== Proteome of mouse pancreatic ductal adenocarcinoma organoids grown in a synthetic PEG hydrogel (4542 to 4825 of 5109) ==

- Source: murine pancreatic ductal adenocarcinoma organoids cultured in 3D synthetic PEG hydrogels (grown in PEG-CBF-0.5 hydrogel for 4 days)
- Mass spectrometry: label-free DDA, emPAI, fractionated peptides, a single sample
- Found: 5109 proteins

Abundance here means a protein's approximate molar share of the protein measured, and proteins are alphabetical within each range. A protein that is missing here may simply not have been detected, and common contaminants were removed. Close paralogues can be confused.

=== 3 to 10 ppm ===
Akap5 (A-kinase anchor protein 5) [D3YVF0]; Alg2 (Alpha-1,3/1,6-mannosyltransferase ALG2) [Q9DBE8]; Armh3 (Armadillo-like helical domain-containing protein 3) [Q6PD19]; Baz2a (Bromodomain adjacent to zinc finger domain protein 2A) [Q91YE5]; Bhmt (Betaine--homocysteine S-methyltransferase 1) [O35490]; Cdc45 (Cell division control protein 45 homolog) [Q9Z1X9]; Chkb (Choline/ethanolamine kinase) [O55229]; Dok1 (Docking protein 1) [P97465].
Enpp1 (Ectonucleotide pyrophosphatase/phosphodiesterase family member 1) [P06802]; Ep400 (E1A-binding protein p400) [Q8CHI8]; Esco2 (N-acetyltransferase ESCO2) [Q8CIB9]; Fam120c (Constitutive coactivator of PPAR-gamma-like protein 2) [Q8C3F2]; Fam20b (Glycosaminoglycan xylosylkinase) [Q8VCS3]; Fam83g (Protein FAM83G) [Q5SWY7]; Fbxo28 (F-box only protein 28) [Q8BIG4]; Fgd4 (FYVE, RhoGEF and PH domain-containing protein 4) [Q91ZT5].
Fzd7 (Frizzled-7) [Q61090]; Gdpgp1 (GDP-D-glucose phosphorylase 1) [Q3TLS3]; Git1 (ARF GTPase-activating protein GIT1) [Q68FF6]; Helz2 (3'-5' exoribonuclease HELZ2) [E9QAM5]; Kiaa0319l (Dyslexia-associated protein KIAA0319-like protein) [Q8K135]; Lamb3 (Laminin subunit beta-3) [Q61087]; Ldhd (Probable D-lactate dehydrogenase, mitochondrial) [Q7TNG8]; Lmf1 (Lipase maturation factor 1) [Q3U3R4].
Mastl (Serine/threonine-protein kinase greatwall) [Q8C0P0]; Morc2a (ATPase MORC2A) [Q69ZX6]; Mtf2 (Metal-response element-binding transcription factor 2) [Q02395]; Mtmr10 (Myotubularin-related protein 10) [Q7TPM9]; Muc2 (Mucin-2) [Q80Z19]; Naca (Nascent polypeptide-associated complex subunit alpha, muscle-specific form) [P70670]; Nepro (Nucleolus and neural progenitor protein) [Q8R2U2]; Net1 (Neuroepithelial cell-transforming gene 1 protein) [Q9Z206].
Pcsk9 (Proprotein convertase subtilisin/kexin type 9) [Q80W65]; Ppp1r9b (Neurabin-2) [Q6R891]; Psrc1 (Proline/serine-rich coiled-coil protein 1) [Q9D0P7]; Pus7l (Pseudouridylate synthase PUS7L) [Q8CE46]; Q9CYI0 (Protein Njmu-R1); Rassf6 (Ras association domain-containing protein 6) [Q80UQ2]; Rngtt (mRNA-capping enzyme) [O55236]; Samd4a (Protein Smaug homolog 1) [Q8CBY1].
Sema3c (Semaphorin-3C) [Q62181]; Senp1 (Sentrin-specific protease 1) [P59110]; Smarcal1 (SWI/SNF-related matrix-associated actin-dependent regulator of chromatin subfamily A-like protein 1) [Q8BJL0]; Smyd3 (Histone-lysine N-methyltransferase SMYD3) [Q9CWR2]; Tacc2 (Transforming acidic coiled-coil-containing protein 2) [Q9JJG0]; Tbc1d1 (TBC1 domain family member 1) [Q60949]; Tbc1d20 (TBC1 domain family member 20) [Q9D9I4]; Telo2 (Telomere length regulation protein TEL2 homolog) [Q9DC40].
Tmprss4 (Transmembrane protease serine 4) [Q8VCA5]; Ttc39a (Tetratricopeptide repeat protein 39A) [A2ACP1]; Tulp3 (Tubby-related protein 3) [O88413]; Usp6nl (USP6 N-terminal-like protein) [Q80XC3]; Vps16 (Vacuolar protein sorting-associated protein 16 homolog) [Q920Q4]; Xylb (Xylulose kinase) [Q3TNA1].

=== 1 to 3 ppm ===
Abcb6 (ATP-binding cassette sub-family B member 6) [Q9DC29]; Abcg2 (Broad substrate specificity ATP-binding cassette transporter ABCG2) [Q7TMS5]; Abr (Active breakpoint cluster region-related protein) [Q5SSL4]; Acad11 (Acyl-CoA dehydrogenase family member 11) [Q80XL6]; Actr8 (Actin-related protein 8) [Q8R2S9]; Adat1 (tRNA-specific adenosine deaminase 1) [Q9JHI2]; Adck5 (Uncharacterized aarF domain-containing protein kinase 5) [Q80V03]; Adss1 (Adenylosuccinate synthetase isozyme 1) [P28650]; Aftph (Aftiphilin) [Q80WT5]; Alkbh7 (Alpha-ketoglutarate-dependent dioxygenase alkB homolog 7, mitochondrial) [Q9D6Z0]; Ambra1 (Activating molecule in BECN1-regulated autophagy protein 1) [A2AH22]; Ank3 (Ankyrin-3) [G5E8K5]; Ankrd52 (Serine/threonine-protein phosphatase 6 regulatory ankyrin repeat subunit C) [Q8BTI7]; Ap4e1 (AP-4 complex subunit epsilon-1) [Q80V94]; Ap4m1 (AP-4 complex subunit mu-1) [Q9JKC7]; Aplf (Aprataxin and PNK-like factor) [Q9D842].
Arhgap10 (Rho GTPase-activating protein 10) [Q6Y5D8]; Arhgap35 (Rho GTPase-activating protein 35) [Q91YM2]; Arih2 (E3 ubiquitin-protein ligase ARIH2) [Q9Z1K6]; Armt1 (Damage-control phosphatase ARMT1) [A6H630]; Arsb (Arylsulfatase B) [P50429]; Asap1 (Arf-GAP with SH3 domain, ANK repeat and PH domain-containing protein 1) [Q9QWY8]; Asnsd1 (Asparagine synthetase domain-containing protein 1) [Q8BFS9]; Atf7ip (Activating transcription factor 7-interacting protein 1) [Q7TT18]; Atg2b (Autophagy-related protein 2 homolog B) [Q80XK6]; Atp9b (Probable phospholipid-transporting ATPase IIB) [P98195]; Bicc1 (Protein bicaudal C homolog 1) [Q99MQ1]; Brat1 (Integrator complex assembly factor BRAT1) [Q8C3R1]; Brd8 (Bromodomain-containing protein 8) [Q8R3B7]; C3 (Complement C3) [P01027]; Cant1 (Soluble calcium-activated nucleotidase 1) [Q8VCF1]; Capn7 (Calpain-7) [Q9R1S8].
Ccnl2 (Cyclin-L2) [Q9JJA7]; Ccz1 (Vacuolar fusion protein CCZ1 homolog) [Q8C1Y8]; Cdc20 (Cell division cycle protein 20 homolog) [Q9JJ66]; Cdh13 (Cadherin-13) [Q9WTR5]; Cdyl (Chromodomain Y-like protein) [Q9WTK2]; Chuk (Inhibitor of nuclear factor kappa-B kinase subunit alpha) [Q60680]; Cobl (Protein cordon-bleu) [Q5NBX1]; Col4a1 (Collagen alpha-1(IV) chain) [P02463]; Cpeb4 (Cytoplasmic polyadenylation element-binding protein 4) [Q7TN98]; Crebbp (Histone lysine acetyltransferase CREBBP) [P45481]; Csnk1g3 (Casein kinase I isoform gamma-3) [Q8C4X2]; Cyld (Ubiquitin carboxyl-terminal hydrolase CYLD) [Q80TQ2]; Dcaf1 (DDB1- and CUL4-associated factor 1) [Q80TR8]; Ddx28 (Probable ATP-dependent RNA helicase DDX28) [Q9CWT6]; Dicer1 (Endoribonuclease Dicer) [Q8R418]; Dis3l (DIS3-like exonuclease 1) [Q8C0S1].
Dmap1 (DNA methyltransferase 1-associated protein 1) [Q9JI44]; Dnmt3a (DNA (cytosine-5)-methyltransferase 3A) [O88508]; Dock1 (Dedicator of cytokinesis protein 1) [Q8BUR4]; Dock5 (Dedicator of cytokinesis protein 5) [B2RY04]; Dtl (Denticleless protein homolog) [Q3TLR7]; Dus1l (tRNA-dihydrouridine(16/17) synthase [NAD(P)(+)]-like) [Q8C2P3]; Egln1 (Egl nine homolog 1) [Q91YE3]; Enpp4 (Bis(5'-adenosyl)-triphosphatase enpp4) [Q8BTJ4]; Eogt (EGF domain-specific O-linked N-acetylglucosamine transferase) [Q8BYW9]; Epb41 (Protein 4.1) [P48193]; Ess2 (Splicing factor ESS-2 homolog) [O70279]; Exd2 (Exonuclease 3'-5' domain-containing protein 2) [Q8VEG4]; Exoc6b (Exocyst complex component 6B) [A6H5Z3]; Faap100 (Fanconi anemia core complex-associated protein 100) [A2ACJ2]; Fam111a (Serine protease FAM111A) [Q9D2L9]; Fastkd5 (FAST kinase domain-containing protein 5, mitochondrial) [Q7TMV3].
Fhod1 (FH1/FH2 domain-containing protein 1) [Q6P9Q4]; Fmnl3 (Formin-like protein 3) [Q6ZPF4]; Focad (Focadhesin) [A2AKG8]; Foxk2 (Forkhead box protein K2) [Q3UCQ1]; Foxred1 (FAD-dependent oxidoreductase domain-containing protein 1) [Q3TQB2]; FRRS1 (Ferric-chelate reductase 1) [Q8K385]; Fuca1 (Tissue alpha-L-fucosidase) [Q99LJ1]; Fut11 (GDP-fucose protein O-fucosyltransferase 4) [Q8BHC9]; Gatb (Glutamyl-tRNA(Gln) amidotransferase subunit B, mitochondrial) [Q99JT1]; Gcnt1 (Beta-1,3-galactosyl-O-glycosyl-glycoprotein beta-1,6-N-acetylglucosaminyltransferase) [Q09324]; Gen1 (Flap endonuclease GEN homolog 1) [Q8BMI4]; Gle1 (mRNA export factor GLE1) [Q8R322]; Gmip (GEM-interacting protein) [Q6PGG2]; Golga4 (Golgin subfamily A member 4) [Q91VW5]; Gpr107 (Protein GPR107) [Q8BUV8]; Gramd4 (GRAM domain-containing protein 4) [Q8CB44].
Grk6 (G protein-coupled receptor kinase 6) [O70293]; Gsdme (Gasdermin-E) [Q9Z2D3]; Gstcd (Glutathione S-transferase C-terminal domain-containing protein) [Q5RL51]; Gtf2h1 (General transcription factor IIH subunit 1) [Q9DBA9]; Haus7 (HAUS augmin-like complex subunit 7) [Q8BKT8]; Hdac7 (Histone deacetylase 7) [Q8C2B3]; Heatr5a (HEAT repeat-containing protein 5A) [Q5PRF0]; Helz (Probable helicase with zinc finger domain) [Q6DFV5]; Hira (Protein HIRA) [Q61666]; Katna1 (Katanin p60 ATPase-containing subunit A1) [Q9WV86]; Kif18b (Kinesin-like protein KIF18B) [Q6PFD6]; Kyat3 (Kynurenine--oxoglutarate transaminase 3) [Q71RI9]; Lactb (Serine beta-lactamase-like protein LACTB, mitochondrial) [Q9EP89]; Lats1 (Serine/threonine-protein kinase LATS1) [Q8BYR2]; Lgals3bp (Galectin-3-binding protein) [Q07797]; Lmtk2 (Serine/threonine-protein kinase LMTK2) [Q3TYD6].
Lrrc41 (Leucine-rich repeat-containing protein 41) [Q8K1C9]; Lrrc8a (Volume-regulated anion channel subunit LRRC8A) [Q80WG5]; Macf1 (Microtubule-actin cross-linking factor 1, isoforms 1/2/3/4) [Q9QXZ0]; Magi3 (Membrane-associated guanylate kinase, WW and PDZ domain-containing protein 3) [Q9EQJ9]; Map3k20 (Mitogen-activated protein kinase kinase kinase 20) [Q9ESL4]; Map3k4 (Mitogen-activated protein kinase kinase kinase 4) [O08648]; Map3k5 (Mitogen-activated protein kinase kinase kinase 5) [O35099]; Map4k3 (Mitogen-activated protein kinase kinase kinase kinase 3) [Q99JP0]; Mapkap1 (Target of rapamycin complex 2 subunit MAPKAP1) [Q8BKH7]; Marchf6 (E3 ubiquitin-protein ligase MARCHF6) [Q6ZQ89]; Mau2 (MAU2 chromatid cohesion factor homolog) [Q9D2X5]; Mbtd1 (MBT domain-containing protein 1) [Q6P5G3]; Mcm10 (Protein MCM10 homolog) [Q0VBD2]; Med1 (Mediator of RNA polymerase II transcription subunit 1) [Q925J9]; Med23 (Mediator of RNA polymerase II transcription subunit 23) [Q80YQ2]; Mettl15 (12S rRNA N(4)-cytidine methyltransferase METTL15) [Q9DCL4].
Mettl17 (Ribosome assembly protein METTL17, mitochondrial) [Q3U2U7]; Mgat1 (Alpha-1,3-mannosyl-glycoprotein 2-beta-N-acetylglucosaminyltransferase) [P27808]; Mindy2 (Ubiquitin carboxyl-terminal hydrolase MINDY-2) [Q6PDI6]; Mipep (Mitochondrial intermediate peptidase) [A6H611]; Mkrn2 (E3 ubiquitin-protein ligase makorin-2) [Q9ERV1]; Mlycd (Malonyl-CoA decarboxylase, mitochondrial) [Q99J39]; Mmaa (Methylmalonic aciduria type A homolog, mitochondrial) [Q8C7H1]; Mrm3 (rRNA methyltransferase 3, mitochondrial) [Q5ND52]; Mtor (Serine/threonine-protein kinase mTOR) [Q9JLN9]; Mtr (Methionine synthase) [A6H5Y3]; Mtss1 (Protein MTSS 1) [Q8R1S4]; Mycbp2 (E3 ubiquitin-protein ligase MYCBP2) [Q7TPH6]; Myo5a (Unconventional myosin-Va) [Q99104]; Nbr1 (Next to BRCA1 gene 1 protein) [P97432]; Ncoa2 (Nuclear receptor coactivator 2) [Q61026]; Ncoa6 (Nuclear receptor coactivator 6) [Q9JL19].
Ncor1 (Nuclear receptor corepressor 1) [Q60974]; Nefl (Neurofilament light polypeptide) [P08551]; Nes (Nestin) [Q6P5H2]; Nfx1 (Transcriptional repressor NF-X1) [B1AY10]; Ngef (Ephexin-1) [Q8CHT1]; Nid1 (Nidogen-1) [P10493]; Nsun6 (tRNA (cytosine(72)-C(5))-methyltransferase NSUN6) [Q7TS68]; Orc4 (Origin recognition complex subunit 4) [O88708]; Papln (Papilin) [Q9EPX2]; Parp9 (Protein mono-ADP-ribosyltransferase PARP9) [Q8CAS9]; Paxbp1 (PAX3- and PAX7-binding protein 1) [P58501]; Paxip1 (PAX-interacting protein 1) [Q6NZQ4]; Pcnt (Pericentrin) [P48725]; Pgs1 (CDP-diacylglycerol--glycerol-3-phosphate 3-phosphatidyltransferase, mitochondrial) [Q8BHF7]; Pigb (GPI alpha-1,2-mannosyltransferase 3) [Q9JJQ0]; Pik3c3 (Phosphatidylinositol 3-kinase catalytic subunit type 3) [Q6PF93].
Pkd2 (Polycystin-2) [O35245]; Pla2g6 (85/88 kDa calcium-independent phospholipase A2) [P97819]; Pld1 (Phospholipase D1) [Q9Z280]; Plod2 (Procollagen-lysine,2-oxoglutarate 5-dioxygenase 2) [Q9R0B9]; Polr3b (DNA-directed RNA polymerase III subunit RPC2) [P59470]; Polrmt (DNA-directed RNA polymerase, mitochondrial) [Q8BKF1]; Ppfibp1 (Liprin-beta-1) [Q8C8U0]; Ppp1r12c (Protein phosphatase 1 regulatory subunit 12C) [Q3UMT1]; Prepl (Prolyl endopeptidase-like) [Q8C167]; Prkd3 (Serine/threonine-protein kinase D3) [Q8K1Y2]; Ptk2b (Protein-tyrosine kinase 2-beta) [Q9QVP9]; Ptprj (Receptor-type tyrosine-protein phosphatase eta) [Q64455]; Ralbp1 (RalA-binding protein 1) [Q62172]; Rbbp6 (E3 ubiquitin-protein ligase RBBP6) [P97868]; Rbck1 (RanBP-type and C3HC4-type zinc finger-containing protein 1) [Q9WUB0]; Rbm33 (RNA-binding protein 33) [Q9CXK9].
Relch (RAB11-binding protein RELCH) [Q148V7]; Rin3 (Ras and Rab interactor 3) [P59729]; Riok3 (Serine/threonine-protein kinase RIO3) [Q9DBU3]; Rnf128 (E3 ubiquitin-protein ligase RNF128) [Q9D304]; Rnf25 (E3 ubiquitin-protein ligase RNF25) [Q9QZR0]; Rtn3 (Reticulon-3) [Q9ES97]; Rundc1 (RUN domain-containing protein 1) [Q0VDN7]; Sema4b (Semaphorin-4B) [Q62179]; Sfswap (Splicing factor, suppressor of white-apricot homolog) [Q3USH5]; Sgo1 (Shugoshin 1) [Q9CXH7]; Sh2b1 (SH2B adapter protein 1) [Q91ZM2]; Shroom2 (Protein Shroom2) [A2ALU4]; Slc12a7 (Solute carrier family 12 member 7) [Q9WVL3]; Slc20a2 (Sodium-dependent phosphate transporter 2) [Q80UP8]; Slc26a2 (Sulfate transporter) [Q62273]; Slc30a9 (Proton-coupled zinc antiporter SLC30A9, mitochondrial) [Q5IRJ6].
Slc39a6 (Zinc transporter ZIP6) [Q8C145]; Slc4a7 (Sodium bicarbonate cotransporter 3) [Q8BTY2]; Smg1 (Serine/threonine-protein kinase SMG1) [Q8BKX6]; Smg6 (Telomerase-binding protein EST1A) [P61406]; Snx17 (Sorting nexin-17) [Q8BVL3]; Snx8 (Sorting nexin-8) [Q8CFD4]; Soat2 (Sterol O-acyltransferase 2) [O88908]; St7 (Suppressor of tumorigenicity 7 protein) [Q99M96]; Stard7 (StAR-related lipid transfer protein 7, mitochondrial) [Q8R1R3]; Steap2 (Metalloreductase STEAP2) [Q8BWB6]; Stxbp5 (Syntaxin-binding protein 5) [Q8K400]; Styk1 (Tyrosine-protein kinase STYK1) [Q6J9G1]; Synj2 (Synaptojanin-2) [Q9D2G5]; Tacc1 (Transforming acidic coiled-coil-containing protein 1) [Q6Y685]; Taf5l (TAF5-like RNA polymerase II p300/CBP-associated factor-associated factor 65 kDa subunit 5L) [Q91WQ5]; Tanc1 (Protein TANC1) [Q0VGY8].
Tbc1d10b (TBC1 domain family member 10B) [Q8BHL3]; Tbc1d13 (TBC1 domain family member 13) [Q8R3D1]; Tbcel (Tubulin-specific chaperone cofactor E-like protein) [Q8C5W3]; Tdrd3 (Tudor domain-containing protein 3) [Q91W18]; Tent2 (Poly(A) RNA polymerase GLD2) [Q91YI6]; Tent4b (Terminal nucleotidyltransferase 4B) [Q68ED3]; Terf1 (Telomeric repeat-binding factor 1) [P70371]; Tgfbr2 (TGF-beta receptor type-2) [Q62312]; Tgs1 (Trimethylguanosine synthase) [Q923W1]; Tle4 (Transducin-like enhancer protein 4) [Q62441]; Tlk1 (Serine/threonine-protein kinase tousled-like 1) [Q8C0V0]; Tlk2 (Serine/threonine-protein kinase tousled-like 2) [O55047]; Tmtc4 (Protein O-mannosyl-transferase TMTC4) [Q8BG19]; Tnfaip2 (Tumor necrosis factor alpha-induced protein 2) [Q61333]; Tns2 (Tensin-2) [Q8CGB6]; Tpp1 (Tripeptidyl-peptidase 1) [O89023].
Traf6 (TNF receptor-associated factor 6) [P70196]; Trappc9 (Trafficking protein particle complex subunit 9) [Q3U0M1]; Trip4 (Activating signal cointegrator 1) [Q9QXN3]; Trmt11 (tRNA (guanine(10)-N(2))-methyltransferase TRMT11) [Q9CWH5]; Trmu (Mitochondrial tRNA-specific 2-thiouridylase 1) [Q9DAT5]; Tsen54 (tRNA-splicing endonuclease subunit Sen54) [Q8C2A2]; Ube4a (Ubiquitin conjugation factor E4 A) [E9Q735]; Ubr1 (E3 ubiquitin-protein ligase UBR1) [O70481]; Ubr3 (E3 ubiquitin-protein ligase UBR3) [Q5U430]; Usp25 (Ubiquitin carboxyl-terminal hydrolase 25) [P57080]; Utp25 (U3 small nucleolar RNA-associated protein 25 homolog) [Q8BTT6]; Vps39 (Vam6/Vps39-like protein) [Q8R5L3]; Vwa8 (von Willebrand factor A domain-containing protein 8) [Q8CC88]; Wdr13 (WD repeat-containing protein 13) [Q91V09]; Wdr20 (WD repeat-containing protein 20) [Q9D5R2]; Wwp2 (NEDD4-like E3 ubiquitin-protein ligase WWP2) [Q9DBH0].
Ythdc2 (3'-5' RNA helicase YTHDC2) [B2RR83]; Zfpm1 (Zinc finger protein ZFPM1) [O35615]; Zgpat (Zinc finger CCCH-type with G patch domain-containing protein) [Q8VDM1]; Zmynd11 (Zinc finger MYND domain-containing protein 11) [Q8R5C8]; Znf148 (Zinc finger protein 148) [Q61624]; Zscan26 (Zinc finger and SCAN domain-containing protein 26) [Q5RJ54].